Title: Saccharomyces cerevisiae Ubiquinone biosynthesis O-methyltransferase, mitochondrial (COQ3) [P27680]

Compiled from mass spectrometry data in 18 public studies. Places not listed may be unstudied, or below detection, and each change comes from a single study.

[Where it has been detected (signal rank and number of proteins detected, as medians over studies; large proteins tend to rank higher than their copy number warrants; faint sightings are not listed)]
- colonies [rank 1400 of 2500 (1 study)]
- cultured cells [rank 2300 of 3900 (12 studies, middle half 1900 to 2500)]

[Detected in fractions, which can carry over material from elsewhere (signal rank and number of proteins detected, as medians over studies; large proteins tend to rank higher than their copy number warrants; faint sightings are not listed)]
- cultured cells, mitochondria [rank 710 of 2800 (1 study)]

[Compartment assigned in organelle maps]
- mitochondrion [yeast cells]

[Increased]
- tunicamycin (4 h) vs untreated — wild-type Saccharomyces cerevisiae cells grown in SCD medium — 2-fold (n=4)
- rpn4 deletion vs wild type, both untreated — wild-type Saccharomyces cerevisiae cells grown in SCD medium — 1.5-fold (n=4)
- tunicamycin (4 h) vs untreated, in rpn4 deletion cells — wild-type Saccharomyces cerevisiae cells grown in SCD medium — 1.5-fold (n=4)
- glycerol-evolved clones vs parental strain, grown in the glycerol evolution medium — diploid wine yeast Saccharomyces cerevisiae cultures grown in the glycerol evolution medium (glycerol, phenylalanine, threonine) — 2.3-fold (n=3)
- 8 mM DTT (2 h) vs untreated — whole-cell homogenate of Saccharomyces cerevisiae (strain SSY122) cells grown in SCD medium — 3-fold (n=3)
- 2 ug/ml tunicamycin (3 h) vs untreated — whole-cell homogenate of Saccharomyces cerevisiae (strain SSY122) cells grown in SCD medium — 2.7-fold (n=3)
- strain YSy764 vs wild-type BY4741, both in SC medium — Saccharomyces cerevisiae cells — 1.6-fold (n=3)

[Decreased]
- 2 h recovery vs YPE growth, wild type — Saccharomyces cerevisiae cells — 1.9-fold (n=3)
- 37 °C vs 23 °C in wild type — mitochondria isolated from Saccharomyces cerevisiae YPH499 cells — 1.9-fold (n=4)